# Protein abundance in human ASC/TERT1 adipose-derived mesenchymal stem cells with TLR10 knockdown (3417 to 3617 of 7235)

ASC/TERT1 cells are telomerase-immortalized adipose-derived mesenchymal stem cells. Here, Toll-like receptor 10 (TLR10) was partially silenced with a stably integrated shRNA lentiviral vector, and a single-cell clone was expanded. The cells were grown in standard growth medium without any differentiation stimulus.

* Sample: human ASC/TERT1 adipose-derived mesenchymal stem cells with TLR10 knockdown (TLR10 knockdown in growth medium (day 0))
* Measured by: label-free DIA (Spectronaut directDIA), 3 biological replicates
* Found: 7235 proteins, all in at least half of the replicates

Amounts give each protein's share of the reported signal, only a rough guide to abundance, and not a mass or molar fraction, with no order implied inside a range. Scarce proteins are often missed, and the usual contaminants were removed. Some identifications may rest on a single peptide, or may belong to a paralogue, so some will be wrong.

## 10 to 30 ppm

* AARSD1
* AATF
* ABCA13
* ACSS2
* ADAM10
* ADH1B
* AGPAT2
* AK6
* AKAP17A
* AKT1
* ALG3
* APOBEC3F
* ARID1B
* ARMC8
* ARMCX1
* ARMCX3
* ASB17
* ATE1
* ATP5PF
* ATP6V0A2
* BCAM
* BET1L
* C8orf33
* CC2D1A
* CCDC117
* CD58
* CDH2
* CELF1
* CERCAM
* CHRAC1
* CIAO2B
* CLGN
* CLPS
* CMSS1
* COG3
* COG8
* COMMD10
* CRBN
* CTBS
* CUL9
* CUTA
* DAPK3
* DDA1
* DDX24
* DES
* DIABLO
* DNAJC11
* DOCK10
* DOK1
* DOP1B
* DPF2
* DRAP1
* DSTYK
* DTNBP1
* EIF1AD
* EXOSC1
* EXOSC3
* FADD
* FAM241A
* FBLIM1
* FBN1
* FBXL15
* FBXL3
* FBXO4
* FBXW2
* FMNL2
* FNTB
* GABARAPL2
* GK
* GNE
* GOLGA5
* GRWD1
* GSTM4
* GTF3C3
* HDDC2
* HEXIM1
* HINT3
* HPS6
* HS2ST1
* HSPA13
* ICAM1
* INPP1
* INTS4
* IQSEC2
* ISOC2
* KIAA1549L
* KIF13B
* KLHL22
* KTI12
* LANCL2
* LARP7
* LEMD3
* LHPP
* LPAR1
* LRCH1
* LSM14A
* LXN
* LYRM4
* MAP1LC3A
* MAP2K4
* MAPKBP1
* MED12
* MED20
* METTL1
* MRGPRF
* MRPL14
* MRPL48
* MRPS14
* MRPS21
* MTFR1L
* MTHFD2
* MTSS2
* NAA25
* NACC1
* NAP1L5
* NCOR2
* NDUFB2
* NDUFB8
* NEDD4L
* NGLY1
* NMES1
* NOC3L
* NOC4L
* NTMT1
* NUDT14
* NUDT9
* NUFIP2
* OSTM1
* P2RY2
* PAAF1
* PALS2
* PARP10
* PBDC1
* PDHX
* PDPK1
* PDS5A
* PDXDC1
* PECR
* PEX5
* PHAX
* PLVAP
* POLB
* POLR2M
* PPIL4
* PRPF3
* PSMG3
* PTPRA
* QSOX1
* RAB3B
* RAB3D
* RABEP1
* RBPMS
* RCC1L
* RNMT
* ROR2
* RPIA
* RPL21
* RSRC2
* SCO2
* SDF2L1
* SERPINI1
* SIK3
* SLC2A6
* SLC30A1
* SLFN5
* SMARCA2
* SMARCE1
* SMNDC1
* STAMBP
* STAT5B
* STON1
* SUGP2
* TBC1D17
* TERF2IP
* THOC5
* TJP1
* TMEM232
* TNFAIP2
* TNRC6B
* TOMM20
* TRAPPC9
* TTC8
* TTL
* TTN
* TUSC3
* UBE2O
* UBL3
* UFSP2
* UNC119B
* USH2A
* USP35
* VPS33B
* WDR4
* WDR46
* WDR70
* WWTR1
* YIF1A
* YTHDC2
* ZBTB8OS
* ZC3H13
* ZNF670